# Galnt16 (Polypeptide N-acetylgalactosaminyltransferase) in Rattus norvegicus

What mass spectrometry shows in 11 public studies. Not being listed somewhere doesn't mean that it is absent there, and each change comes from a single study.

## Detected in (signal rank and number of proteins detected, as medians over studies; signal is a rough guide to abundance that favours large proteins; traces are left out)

- bone marrow mesenchymal stromal cells  #2800 of 7300 (1 study)
- spinal cord  #3100 of 6900 (2 studies, 2900 to 3300)
- neurointermediate lobe of pituitary  #3300 of 7300 (2 studies, 3100 to 3500)
- nucleus accumbens  #2800 of 4600 (1 study)
- medial amygdala  #2900 of 4500 (1 study)
- hippocampus  #4300 of 8000 (3 studies, 3400 to 5500)
- frontal cortex  #4400 of 6700 (1 study)